Title: Ferredoxin (fer), Bacillus subtilis [P50727]

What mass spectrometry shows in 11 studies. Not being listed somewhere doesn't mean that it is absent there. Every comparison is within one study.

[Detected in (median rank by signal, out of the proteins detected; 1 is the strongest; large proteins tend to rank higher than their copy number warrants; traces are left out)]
- spores and germinating cells; no. 230 of 1500 (1 study)
- cultured cells; no. 250 of 1600 (5 studies, 110 to 1400)
- pellicle biofilm; no. 540 of 2500 (1 study)
- spores; no. 650 of 1500 (2 studies, 530 to 770)

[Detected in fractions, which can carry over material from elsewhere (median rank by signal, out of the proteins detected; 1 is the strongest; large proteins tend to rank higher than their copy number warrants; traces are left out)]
- cultured cells, cytosol; no. 220 of 1100 (1 study)
- cultured cells, culture medium; no. 260 of 1300 (1 study)
- cultured cells, soluble fraction; no. 340 of 1700 (1 study)

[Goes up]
- 3% ethanol (60 min) vs untreated, in stressosome deletion strain [Bacillus subtilis PY79 cells with clean deletion of rsbRA-rsbS and all other stressosome components]: 2.7x (n=3)
- 3% ethanol (60 min) vs untreated, in rsbRA/rsbS stop-codon strain [Bacillus subtilis PY79 cells with stop codons in rsbRA and rsbS and deletion of other stressosome components]: 3.6x (n=3)
- 60 min at 54 °C vs before heat shock, wild type [Bacillus subtilis cultures grown in LB medium at 37 °C]: 2.8x (n=3)

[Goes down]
- 20 h vs 8 h of biofilm growth [pellicle biofilm of Bacillus subtilis NCIB 3610]: 19x (n=3)